**TNPO1 Transportin-1 in Bos taurus**

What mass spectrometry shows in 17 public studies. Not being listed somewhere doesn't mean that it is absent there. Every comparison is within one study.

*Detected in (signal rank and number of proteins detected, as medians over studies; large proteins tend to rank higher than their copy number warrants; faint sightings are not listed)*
MDBK cells  no. 350 of 3100 (1 study)
MDBK cells (Bos taurus with Caprine alphaherpesvirus 1)  no. 380 of 3100 (1 study)
arcuate nucleus  no. 590 of 4300 (1 study)
granulosa cells  no. 710 of 4100 (1 study)
anterior pituitary  no. 860 of 3800 (1 study)
corpus luteum  no. 640 of 1700 (1 study)
cumulus cells  no. 710 of 2100 (1 study)
8-12 cell embryo  no. 640 of 1600 (1 study)
kidney  no. 1300 of 5200 (1 study)
testis  no. 1200 of 4400 (1 study)
submandibular gland  no. 990 of 3100 (1 study)
blastocyst  no. 840 of 2200 (2 studies, 750 to 940)
embryo  no. 770 of 1700 (1 study)
endometrial epithelial cells  no. 780 of 1700 (1 study)
rumen epithelium  no. 1000 of 3000 (1 study)
4-6 cell embryo  no. 1100 of 1600 (1 study)
soft palate epithelial cells (Bos taurus with Foot-and-mouth disease virus)  no. 1400 of 2400 (1 study)
myoblasts  no. 2000 of 4800 (1 study)
peripheral blood lymphocytes  no. 1300 of 1900 (1 study)